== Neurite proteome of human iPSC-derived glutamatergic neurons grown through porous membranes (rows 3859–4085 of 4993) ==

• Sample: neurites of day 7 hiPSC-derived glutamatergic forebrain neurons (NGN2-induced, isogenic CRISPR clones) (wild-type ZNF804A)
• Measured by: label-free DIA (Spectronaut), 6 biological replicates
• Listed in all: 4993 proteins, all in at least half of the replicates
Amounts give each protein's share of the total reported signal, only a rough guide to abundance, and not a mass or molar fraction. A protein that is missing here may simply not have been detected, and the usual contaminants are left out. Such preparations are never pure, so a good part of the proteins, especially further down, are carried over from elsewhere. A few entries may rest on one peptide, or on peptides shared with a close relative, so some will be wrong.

• NPTX1 – Neuronal pentraxin-1 [Q15818] — 16 ppm, usual location: secreted and cytoplasmic vesicle
• ADD3 – Gamma-adducin [Q9UEY8] — 16 ppm, usual location: cytoplasm and cytoskeleton
• XRCC4 – DNA repair protein XRCC4 [Q13426] — 16 ppm, usual location: nucleus and chromosome
• MMP24OS – Protein MMP24OS [A0A0U1RRL7] — 16 ppm
• UBP1 – Upstream-binding protein 1 [Q9NZI7] — 16 ppm, usual location: nucleus
• PLOD3 – Multifunctional procollagen lysine hydroxylase and glycosyltransferase LH3 [O60568] — 16 ppm, usual location: rough endoplasmic reticulum and endoplasmic reticulum
• ZDHHC17 – Palmitoyltransferase ZDHHC17 [Q8IUH5] — 16 ppm, usual location: Golgi and cytoplasmic vesicle membrane
• NIBAN2 – Protein Niban 2 [Q96TA1] — 16 ppm, usual location: cytoplasm and cytosol
• TBC1D5 – TBC1 domain family member 5 [Q92609] — 16 ppm, usual location: endosome membrane and cytoplasmic vesicle
• ALDH1L2 – Mitochondrial 10-formyltetrahydrofolate dehydrogenase [Q3SY69] — 16 ppm, usual location: mitochondrion
• APBA1 – Amyloid-beta A4 precursor protein-binding family A member 1 [Q02410] — 16 ppm, usual location: cytoplasm and perinuclear region
• UBR1 – E3 ubiquitin-protein ligase UBR1 [Q8IWV7] — 16 ppm, usual location: cytoplasm and cytosol
• VPS35L – VPS35 endosomal protein-sorting factor-like [Q7Z3J2] — 16 ppm, usual location: membrane and endosome
• SREK1 – Splicing regulatory glutamine/lysine-rich protein 1 [Q8WXA9] — 16 ppm, usual location: nucleus
• RAB23 – Ras-related protein Rab-23 [Q9ULC3] — 16 ppm, usual location: cell membrane and cytoplasm
• SSU72 – RNA polymerase II subunit A C-terminal domain phosphatase SSU72 [Q9NP77] — 16 ppm, usual location: nucleus and cytoplasm
• CXCR4 – C-X-C chemokine receptor type 4 [P61073] — 16 ppm, usual location: cell membrane and cell junction
• R3HCC1 – R3H and coiled-coil domain-containing protein 1 [Q9Y3T6] — 16 ppm
• DNER – Delta and Notch-like epidermal growth factor-related receptor [Q8NFT8] — 16 ppm, found in 5 of 6, usual location: cell membrane
• HSF1 – Heat shock factor protein 1 [Q00613] — 16 ppm, usual location: nucleus and cytoplasm
• SUOX – Sulfite oxidase, mitochondrial [P51687] — 16 ppm, usual location: mitochondrion
• XPNPEP3 – Xaa-Pro aminopeptidase 3 [Q9NQH7] — 16 ppm, usual location: mitochondrion and cytoplasm
• COASY – Bifunctional coenzyme A synthase [Q13057] — 16 ppm, usual location: cytoplasm and mitochondrion
• FKBP10 – Peptidyl-prolyl cis-trans isomerase FKBP10 [Q96AY3] — 16 ppm, usual location: endoplasmic reticulum
• PEX11B – Peroxisomal membrane protein 11B [O96011] — 16 ppm, usual location: peroxisome
• POLR2D – DNA-directed RNA polymerase II subunit RPB4 [O15514] — 16 ppm, usual location: nucleus
• MGRN1 – E3 ubiquitin-protein ligase MGRN1 [O60291] — 16 ppm, usual location: early endosome and cytoplasm
• DHX38 – Pre-mRNA-splicing factor ATP-dependent RNA helicase PRP16 [Q92620] — 16 ppm, usual location: nucleus
• GIPC1 – PDZ domain-containing protein GIPC1 [O14908] — 16 ppm, usual location: cytoplasm and membrane
• EMC7 – Endoplasmic reticulum membrane protein complex subunit 7 [Q9NPA0] — 16 ppm, usual location: endoplasmic reticulum
• PXN – Paxillin [P49023] — 16 ppm, usual location: cytoplasm and cytoskeleton
• GSTM3 – Glutathione S-transferase Mu 3 [P21266] — 16 ppm, usual location: cytoplasm
• TSPAN14 – Tetraspanin-14 [Q8NG11] — 16 ppm, usual location: cell membrane
• SLC25A36 – Solute carrier family 25 member 36 [Q96CQ1] — 16 ppm, usual location: mitochondrion
• PCDH9 – Protocadherin-9 [Q9HC56] — 16 ppm, usual location: cell membrane
• TRAF2 – TNF receptor-associated factor 2 [Q12933] — 16 ppm, usual location: cytoplasm
• GDAP2 – Ganglioside-induced differentiation-associated protein 2 [Q9NXN4] — 16 ppm
• LCOR – Ligand-dependent corepressor [Q96JN0] — 16 ppm, usual location: nucleus
• RHBDD2 – Rhomboid domain-containing protein 2 [Q6NTF9] — 16 ppm, usual location: Golgi
• NELFE – Negative elongation factor E [P18615] — 16 ppm, usual location: nucleus and chromosome
• SURF1 – Surfeit locus protein 1 [Q15526] — 16 ppm, usual location: mitochondrion
• ACO1 – Cytoplasmic aconitate hydratase [P21399] — 16 ppm, usual location: cytoplasm and cytosol
• HEATR1 – HEAT repeat-containing protein 1 [Q9H583] — 16 ppm, usual location: nucleus and nucleolus
• STARD7 – StAR-related lipid transfer protein 7, mitochondrial [Q9NQZ5] — 16 ppm, usual location: mitochondrion
• BACH2 – Transcription regulator protein BACH2 [Q9BYV9] — 16 ppm, usual location: cytoplasm and nucleus
• PHF14 – PHD finger protein 14 [O94880] — 16 ppm, usual location: nucleus and chromosome
• SEMA6B – Semaphorin-6B [Q9H3T3] — 16 ppm, found in 5 of 6, usual location: cell membrane
• GEMIN4 – Gem-associated protein 4 [P57678] — 16 ppm, usual location: cytoplasm and nucleus
• RABIF – Guanine nucleotide exchange factor MSS4 [P47224] — 16 ppm
• DHODH – Dihydroorotate dehydrogenase (quinone), mitochondrial [Q02127] — 16 ppm, found in 5 of 6, usual location: mitochondrion
• PARS2 – Probable proline--tRNA ligase, mitochondrial [Q7L3T8] — 16 ppm, usual location: mitochondrion
• HMGCR – 3-hydroxy-3-methylglutaryl-coenzyme A reductase [P04035] — 16 ppm, usual location: endoplasmic reticulum and peroxisome
• CD2AP – CD2-associated protein [Q9Y5K6] — 16 ppm, usual location: cytoplasm and cytoskeleton
• JAGN1 – Protein jagunal homolog 1 [Q8N5M9] — 16 ppm, found in 4 of 6, usual location: endoplasmic reticulum
• KCMF1 – E3 ubiquitin-protein ligase KCMF1 [Q9P0J7] — 16 ppm, usual location: cytoplasm and late endosome
• CDR2L – Cerebellar degeneration-related protein 2-like [Q86X02] — 16 ppm, found in 5 of 6
• PIAS1/PIAS2 – E3 SUMO-protein ligase PIAS1 [O75925] — 16 ppm, usual location: nucleus and pml body
• EXOSC4 – Exosome complex component RRP41 [Q9NPD3] — 16 ppm, usual location: cytoplasm and nucleus
• ERC2 – ERC protein 2 [O15083] — 16 ppm, usual location: cytoplasm and synapse
• MTPAP – Poly(A) RNA polymerase, mitochondrial [Q9NVV4] — 15 ppm, usual location: cytoplasm and mitochondrion
• ABLIM1 – Actin-binding LIM protein 1 [O14639] — 15 ppm, usual location: cytoplasm and cytoskeleton
• SFXN3 – Sideroflexin-3 [Q9BWM7] — 15 ppm, usual location: mitochondrion
• C12orf57 – Protein C10 [Q99622] — 15 ppm, usual location: cytoplasm
• EHMT2 – Histone-lysine N-methyltransferase EHMT2 [Q96KQ7] — 15 ppm, usual location: nucleus and chromosome
• ATPAF1 – ATP synthase mitochondrial F1 complex assembly factor 1 [Q5TC12] — 15 ppm, usual location: mitochondrion
• NRM – Nurim [Q8IXM6] — 15 ppm, found in 5 of 6, usual location: nucleus
• ARMC9 – LisH domain-containing protein ARMC9 [A0A2Q3DP09] — 15 ppm, found in 5 of 6
• RIMS1 – Regulating synaptic membrane exocytosis protein 1 [Q86UR5] — 15 ppm, usual location: cell membrane and synapse
• LSG1 – Large subunit GTPase 1 homolog [Q9H089] — 15 ppm, usual location: cytoplasm and endoplasmic reticulum
• ALG2 – Alpha-1,3/1,6-mannosyltransferase ALG2 [Q9H553] — 15 ppm, usual location: endoplasmic reticulum
• AAR2 – Protein AAR2 homolog [Q9Y312] — 15 ppm
• TOX4 – TOX high mobility group box family member 4 [O94842] — 15 ppm, usual location: nucleus and chromosome
• MLST8 – Target of rapamycin complex subunit LST8 [Q9BVC4] — 15 ppm, usual location: lysosome and cytoplasm
• CCDC51 – Mitochondrial potassium channel [Q96ER9] — 15 ppm, usual location: mitochondrion
• GUF1 – Translation factor GUF1, mitochondrial [Q8N442] — 15 ppm, found in 5 of 6, usual location: mitochondrion
• RSL24D1 – Probable ribosome biogenesis protein RLP24 [Q9UHA3] — 15 ppm, found in 5 of 6, usual location: nucleus and nucleolus
• PCNA – Proliferating cell nuclear antigen [P12004] — 15 ppm, usual location: nucleus
• STX6 – Syntaxin-6 [O43752] — 15 ppm, usual location: Golgi and recycling endosome membrane
• ARHGEF18 – Rho guanine nucleotide exchange factor 18 [Q6ZSZ5] — 15 ppm, usual location: cytoplasm and cytoskeleton
• MIPEP – Mitochondrial intermediate peptidase [Q99797] — 15 ppm, usual location: mitochondrion
• TRAPPC11 – Trafficking protein particle complex subunit 11 [Q7Z392] — 15 ppm, usual location: Golgi
• MTMR14 – Phosphatidylinositol-3,5-bisphosphate 3-phosphatase MTMR14 [Q8NCE2] — 15 ppm, usual location: cytoplasm
• DPF3 – Zinc finger protein DPF3 [Q92784] — 15 ppm, usual location: nucleus
• AQR – RNA helicase aquarius [O60306] — 15 ppm, usual location: nucleus and nucleoplasm
• AAGAB – Alpha- and gamma-adaptin-binding protein p34 [Q6PD74] — 15 ppm, found in 4 of 6, usual location: cytoplasm and cytosol
• UNC13A – Protein unc-13 homolog A [Q9UPW8] — 15 ppm, usual location: cytoplasm and cell membrane
• NT5DC1 – 5'-nucleotidase domain-containing protein 1 [Q5TFE4] — 15 ppm
• DTNA – Dystrobrevin alpha [A0A7P0T8G2] — 15 ppm
• NLE1 – Notchless protein homolog 1 [Q9NVX2] — 15 ppm, usual location: nucleus and nucleolus
• SYAP1 – Synapse-associated protein 1 [Q96A49] — 15 ppm, usual location: cytoplasm and perinuclear region
• CECR2 – Chromatin remodeling regulator CECR2 [Q9BXF3] — 15 ppm, usual location: nucleus
• XPO6 – Exportin-6 [Q96QU8] — 15 ppm, usual location: nucleus and cytoplasm
• WDR36 – WD repeat-containing protein 36 [Q8NI36] — 15 ppm, usual location: nucleus and nucleolus
• FUT11 – GDP-fucose protein O-fucosyltransferase 4 [Q495W5] — 15 ppm, usual location: endoplasmic reticulum
• INTS4 – Integrator complex subunit 4 [Q96HW7] — 15 ppm, usual location: nucleus and cytoplasm
• TIMM21 – Mitochondrial import inner membrane translocase subunit Tim21 [Q9BVV7] — 15 ppm, usual location: mitochondrion
• MRPS34 – Small ribosomal subunit protein mS34 [P82930] — 15 ppm, usual location: mitochondrion
• PDZD11 – PDZ domain-containing protein 11 [Q5EBL8] — 15 ppm, usual location: secreted and cytoplasm
• ARHGEF1 – Rho guanine nucleotide exchange factor 1 [Q92888] — 15 ppm, usual location: cytoplasm and membrane
• MTMR3 – Phosphatidylinositol-3,5-bisphosphate 3-phosphatase MTMR3 [Q13615] — 15 ppm, usual location: cytoplasm and cytosol
• F8A1 – 40-kDa huntingtin-associated protein [P23610] — 15 ppm, usual location: cytoplasm and nucleus
• BLOC1S1 – Biogenesis of lysosome-related organelles complex 1 subunit 1 [P78537] — 15 ppm, usual location: mitochondrion and cytoplasm
• ZW10 – Centromere/kinetochore protein zw10 homolog [O43264] — 15 ppm, usual location: cytoplasm and endoplasmic reticulum
• ISCA1 – Iron-sulfur cluster assembly 1 homolog, mitochondrial [Q9BUE6] — 15 ppm, usual location: mitochondrion
• CAMSAP2 – Calmodulin-regulated spectrin-associated protein 2 [Q08AD1] — 15 ppm, usual location: cytoplasm and cytoskeleton
• SMAD4 – Mothers against decapentaplegic homolog 4 [Q13485] — 15 ppm, usual location: cytoplasm and nucleus
• EARS2 – Nondiscriminating glutamyl-tRNA synthetase EARS2, mitochondrial [Q5JPH6] — 15 ppm, usual location: mitochondrion
• CCDC134 – Coiled-coil domain-containing protein 134 [Q9H6E4] — 15 ppm, usual location: endoplasmic reticulum and secreted
• ANO10 – Anoctamin-10 [Q9NW15] — 15 ppm, usual location: cell membrane
• RFT1 – Man(5)GlcNAc(2)-PP-dolichol translocation protein RFT1 [Q96AA3] — 15 ppm, usual location: endoplasmic reticulum
• PDE4DIP – Myomegalin [Q5VU43] — 15 ppm, usual location: Golgi and cytoplasm
• AAMP – Angio-associated migratory cell protein [Q13685] — 15 ppm, usual location: cell membrane and cytoplasm
• MORF4L2 – Mortality factor 4-like protein 2 [Q15014] — 15 ppm, usual location: nucleus
• ZC3H11A – Zinc finger CCCH domain-containing protein 11A [O75152] — 15 ppm, usual location: nucleus
• CLIP3 – CAP-Gly domain-containing linker protein 3 [Q96DZ5] — 15 ppm, usual location: cell membrane and cytoplasm
• IGFBP2 – Insulin-like growth factor-binding protein 2 [P18065] — 15 ppm, usual location: secreted
• ICMT – Protein-S-isoprenylcysteine O-methyltransferase [O60725] — 15 ppm, found in 5 of 6, usual location: endoplasmic reticulum
• RNASEH2A – Ribonuclease H2 subunit A [O75792] — 15 ppm, found in 5 of 6, usual location: nucleus
• GYPC – Glycophorin-C [P04921] — 15 ppm, found in 5 of 6, usual location: cell membrane
• LARP4 – La-related protein 4 [Q71RC2] — 15 ppm, usual location: cytoplasm and stress granule
• WFS1 – Wolframin [O76024] — 15 ppm, found in 4 of 6, usual location: endoplasmic reticulum and cytoplasmic vesicle
• LAMTOR5 – Ragulator complex protein LAMTOR5 [O43504] — 15 ppm, usual location: lysosome and cytoplasm
• LNPEP – Leucyl-cystinyl aminopeptidase [Q9UIQ6] — 15 ppm, usual location: cell membrane and secreted
• TMCO1 – Calcium load-activated calcium channel [Q9UM00] — 15 ppm, found in 5 of 6, usual location: endoplasmic reticulum and Golgi
• SPATS2 – Spermatogenesis-associated serine-rich protein 2 [Q86XZ4] — 15 ppm, usual location: cytoplasm
• AKAP8 – A-kinase anchor protein 8 [O43823] — 15 ppm, usual location: nucleus and nucleolus
• LIMK1 – LIM domain kinase 1 [P53667] — 14 ppm, usual location: cytoplasm and nucleus
• IER3IP1 – Immediate early response 3-interacting protein 1 [Q9Y5U9] — 14 ppm, found in 3 of 6, usual location: endoplasmic reticulum
• CUTC – Copper homeostasis protein cutC homolog [Q9NTM9] — 14 ppm, usual location: cytoplasm and nucleus
• CIAO3 – Cytosolic iron-sulfur assembly component 3 [Q9H6Q4] — 14 ppm, found in 5 of 6
• TYMP – Thymidine phosphorylase [P19971] — 14 ppm
• KIAA0319L – Dyslexia-associated protein KIAA0319-like protein [Q8IZA0] — 14 ppm, usual location: cytoplasmic granule membrane and Golgi
• GBA2 – Non-lysosomal glucosylceramidase [Q9HCG7] — 14 ppm, found in 5 of 6, usual location: endoplasmic reticulum and Golgi
• MPP3 – MAGUK p55 subfamily member 3 [Q13368] — 14 ppm, usual location: cell membrane and apical cell membrane
• BAG3 – BAG family molecular chaperone regulator 3 [O95817] — 14 ppm, usual location: nucleus and cytoplasm
• TMBIM6 – Bax inhibitor 1 [F8VR05] — 14 ppm
• MAB21L1 – Putative nucleotidyltransferase MAB21L1 [Q13394] — 14 ppm, found in 5 of 6, usual location: nucleus
• DNMT3A – DNA (cytosine-5)-methyltransferase 3A [Q9Y6K1] — 14 ppm, usual location: nucleus and chromosome
• PNPO – Pyridoxine-5'-phosphate oxidase [Q9NVS9] — 14 ppm, found in 5 of 6
• DGKZ – Diacylglycerol kinase zeta [Q13574] — 14 ppm, usual location: nucleus and cytoplasm
• AUP1 – Lipid droplet-regulating VLDL assembly factor AUP1 [Q9Y679] — 14 ppm, usual location: endoplasmic reticulum and lipid droplet
• TCF12 – Transcription factor 12 [Q99081] — 14 ppm, usual location: nucleus
• MED16 – Mediator of RNA polymerase II transcription subunit 16 [Q9Y2X0] — 14 ppm, usual location: nucleus
• BID – BH3-interacting domain death agonist [P55957] — 14 ppm, usual location: cytoplasm and mitochondrion
• PFKFB3 – 6-phosphofructo-2-kinase/fructose-2,6-bisphosphatase 3 [Q16875] — 14 ppm
• TXN2 – Thioredoxin, mitochondrial [Q99757] — 14 ppm, found in 5 of 6, usual location: mitochondrion
• RRP12 – RRP12-like protein [Q5JTH9] — 14 ppm, usual location: nucleus and nucleolus
• GATB – Glutamyl-tRNA(Gln) amidotransferase subunit B, mitochondrial [O75879] — 14 ppm, found in 5 of 6, usual location: mitochondrion
• RCOR3 – REST corepressor 3 [Q9P2K3] — 14 ppm, usual location: nucleus
• FBXO7 – F-box only protein 7 [Q9Y3I1] — 14 ppm, found in 5 of 6, usual location: cytoplasm and nucleus
• MRPS5 – Small ribosomal subunit protein uS5m [P82675] — 14 ppm, usual location: mitochondrion
• USP39 – Ubiquitin carboxyl-terminal hydrolase 39 [Q53GS9] — 14 ppm, usual location: nucleus
• CCDC184 – Coiled-coil domain-containing protein 184 [Q52MB2] — 14 ppm
• CDKN2AIP – CDKN2A-interacting protein [Q9NXV6] — 14 ppm, usual location: nucleus and nucleoplasm
• GPT2 – Alanine aminotransferase 2 [Q8TD30] — 14 ppm
• SMARCA1 – SWI/SNF-related matrix-associated actin-dependent regulator of chromatin subfamily A member 1 [P28370] — 14 ppm, usual location: nucleus and chromosome
• ARIH2 – E3 ubiquitin-protein ligase ARIH2 [O95376] — 14 ppm, usual location: nucleus and cytoplasm
• LSM1 – U6 snRNA-associated Sm-like protein LSm1 [O15116] — 14 ppm, usual location: cytoplasm and p-body
• CLP1 – Polyribonucleotide 5'-hydroxyl-kinase Clp1 [Q92989] — 14 ppm, usual location: nucleus
• ATP1B2 – Sodium/potassium-transporting ATPase subunit beta-2 [P14415] — 14 ppm, usual location: cell membrane
• EXOSC3 – Exosome complex component RRP40 [Q9NQT5] — 14 ppm, found in 5 of 6, usual location: cytoplasm and nucleus
• HEATR3 – HEAT repeat-containing protein 3 [Q7Z4Q2] — 14 ppm
• SDC3 – Syndecan-3 [O75056] — 14 ppm, usual location: cell membrane
• SIRT5 – NAD-dependent protein deacylase sirtuin-5, mitochondrial [Q9NXA8] — 14 ppm, usual location: mitochondrion and cytoplasm
• TMED8 – Protein TMED8 [Q6PL24] — 14 ppm
• WDR41 – WD repeat-containing protein 41 [Q9HAD4] — 14 ppm, usual location: cytoplasm
• L2HGDH – L-2-hydroxyglutarate dehydrogenase, mitochondrial [Q9H9P8] — 14 ppm, usual location: mitochondrion
• AGPAT4 – 1-acyl-sn-glycerol-3-phosphate acyltransferase delta [Q9NRZ5] — 14 ppm, usual location: endoplasmic reticulum
• UNK – RING finger protein unkempt homolog [Q9C0B0] — 14 ppm, usual location: cytoplasm
• ATP2B2 – Plasma membrane calcium-transporting ATPase 2 [Q01814] — 14 ppm, found in 5 of 6, usual location: cell membrane and synapse
• RAVER1 – Ribonucleoprotein PTB-binding 1 [A0A087WZ13] — 14 ppm, found in 4 of 6
• GPC4 – Glypican-4 [O75487] — 14 ppm, usual location: cell membrane and secreted
• DPY19L1 – Probable C-mannosyltransferase DPY19L1 [A0A1B0GW05] — 14 ppm
• NDUFAF4 – NADH dehydrogenase [ubiquinone] 1 alpha subcomplex assembly factor 4 [Q9P032] — 14 ppm, usual location: mitochondrion and membrane
• OSTM1 – Osteopetrosis-associated transmembrane protein 1 [Q86WC4] — 14 ppm, found in 5 of 6, usual location: lysosome
• SLTM – SAFB-like transcription modulator [Q9NWH9] — 14 ppm, usual location: nucleus
• MRPS6 – Small ribosomal subunit protein bS6m [P82932] — 14 ppm, usual location: mitochondrion
• PTP4A2/PTP4A1 – Protein tyrosine phosphatase type IVA 2 [Q12974] — 14 ppm, usual location: cell membrane and early endosome
• CRNKL1 – Crooked neck-like protein 1 [Q9BZJ0] — 14 ppm, usual location: nucleus
• SMC2 – Structural maintenance of chromosomes protein 2 [O95347] — 14 ppm, usual location: nucleus and cytoplasm
• TBL3 – Transducin beta-like protein 3 [Q12788] — 14 ppm, usual location: nucleus and nucleolus
• MAGI1 – Membrane-associated guanylate kinase, WW and PDZ domain-containing protein 1 [Q96QZ7] — 14 ppm, usual location: cell junction and tight junction
• NEK7 – Serine/threonine-protein kinase Nek7 [Q8TDX7] — 14 ppm, usual location: nucleus and cytoplasm
• GLE1 – mRNA export factor GLE1 [Q53GS7] — 14 ppm, found in 5 of 6, usual location: nucleus and cytoplasm
• ATP2B4 – Plasma membrane calcium-transporting ATPase 4 [P23634] — 14 ppm, usual location: cell membrane and cell projection
• PPP1R10 – Serine/threonine-protein phosphatase 1 regulatory subunit 10 [Q96QC0] — 14 ppm, usual location: nucleus and chromosome
• ARHGEF10L – Rho guanine nucleotide exchange factor 10-like protein [Q9HCE6] — 14 ppm, usual location: cytoplasm
• TRAPPC8 – Trafficking protein particle complex subunit 8 [Q9Y2L5] — 14 ppm, usual location: Golgi
• TRAPPC12 – Trafficking protein particle complex subunit 12 [Q8WVT3] — 14 ppm, usual location: endoplasmic reticulum and nucleus
• RBKS – Ribokinase [Q9H477] — 14 ppm, usual location: cytoplasm and nucleus
• SMC4 – Structural maintenance of chromosomes protein 4 [Q9NTJ3] — 14 ppm, found in 5 of 6, usual location: nucleus and cytoplasm
• EPHX2 – Bifunctional epoxide hydrolase 2 [P34913] — 14 ppm, usual location: cytoplasm and peroxisome
• PDLIM5 – PDZ and LIM domain protein 5 [Q96HC4] — 13 ppm, usual location: postsynaptic density and presynapse
• ANKHD1 – Ankyrin repeat and KH domain-containing protein 1 [Q8IWZ3] — 13 ppm, usual location: cytoplasm
• KCTD7 – BTB/POZ domain-containing protein KCTD7 [Q96MP8] — 13 ppm, usual location: cell membrane and cytoplasm
• LOXL1 – Lysyl oxidase homolog 1 [Q08397] — 13 ppm, usual location: secreted and extracellular space
• RPRD2 – Regulation of nuclear pre-mRNA domain-containing protein 2 [Q5VT52] — 13 ppm
• ARHGAP44 – Rho GTPase-activating protein 44 [Q17R89] — 13 ppm, usual location: cell projection and dendritic spine
• WDR74 – WD repeat-containing protein 74 [Q6RFH5] — 13 ppm, usual location: nucleus and nucleolus
• TAF9/TAF9B – Transcription initiation factor TFIID subunit 9 [Q16594] — 13 ppm, found in 5 of 6, usual location: nucleus
• HK2 – Hexokinase-2 [P52789] — 13 ppm, usual location: mitochondrion and cytoplasm
• PJA2 – E3 ubiquitin-protein ligase Praja-2 [O43164] — 13 ppm, usual location: cytoplasm and cell membrane
• TMEM164 – Transmembrane protein 164 [Q5U3C3] — 13 ppm, usual location: membrane
• CHRNA3 – Neuronal acetylcholine receptor subunit alpha-3 [P32297] — 13 ppm, usual location: synaptic cell membrane and cell membrane
• ANAPC2 – Anaphase-promoting complex subunit 2 [Q9UJX6] — 13 ppm, found in 3 of 6
• ZNRF2 – E3 ubiquitin-protein ligase ZNRF2 [Q8NHG8] — 13 ppm, usual location: endosome membrane and lysosome
• ZSCAN18 – Zinc finger and SCAN domain-containing protein 18 [Q8TBC5] — 13 ppm, usual location: nucleus
• ARHGEF2 – Rho guanine nucleotide exchange factor 2 [Q92974] — 13 ppm, usual location: cytoplasm and cytoskeleton
• EVI5L – EVI5-like protein [Q96CN4] — 13 ppm
• TSC1 – Hamartin [Q92574] — 13 ppm, usual location: lysosome and cytoplasm
• BLTP3B – Bridge-like lipid transfer protein family member 3B [A0JNW5] — 13 ppm, usual location: cytoplasm and cytosol
• BTN2A1 – Butyrophilin subfamily 2 member A1 [Q7KYR7] — 13 ppm, found in 5 of 6, usual location: membrane
• ST7 – Suppressor of tumorigenicity 7 protein [Q9NRC1] — 13 ppm, usual location: membrane
• MCM3AP – Germinal-center associated nuclear protein [O60318] — 13 ppm, usual location: nucleus and nuclear pore complex
• ARMCX2 – Armadillo repeat-containing X-linked protein 2 [Q7L311] — 13 ppm, usual location: mitochondrion
• CBLL1 – E3 ubiquitin-protein ligase Hakai [Q75N03] — 13 ppm, usual location: nucleus and nucleoplasm
• CTTNBP2 – Cortactin-binding protein 2 [Q8WZ74] — 13 ppm, usual location: cytoplasm and cell cortex
• HSDL2 – Hydroxysteroid dehydrogenase-like protein 2 [Q6YN16] — 13 ppm, usual location: peroxisome and mitochondrion
• CNTN4 – Contactin-4 [Q8IWV2] — 13 ppm, usual location: cell membrane and secreted
• TRIP13 – Pachytene checkpoint protein 2 homolog [Q15645] — 13 ppm
• TTI1 – TELO2-interacting protein 1 homolog [O43156] — 13 ppm, usual location: cytoplasm
• NF2 – Merlin [P35240] — 13 ppm, usual location: cell projection and filopodium membrane
• TTC28 – Tetratricopeptide repeat protein 28 [Q96AY4] — 13 ppm, usual location: cytoplasm and cytoskeleton
• RAB12 – Ras-related protein Rab-12 [Q6IQ22] — 13 ppm, usual location: recycling endosome membrane and lysosome
• EXOSC7 – Exosome complex component RRP42 [Q15024] — 13 ppm, usual location: nucleus and nucleolus
• ADCY9 – Adenylate cyclase type 9 [O60503] — 13 ppm, usual location: cell membrane
• MRPL58 – Large ribosomal subunit protein mL62 [Q14197] — 13 ppm, usual location: mitochondrion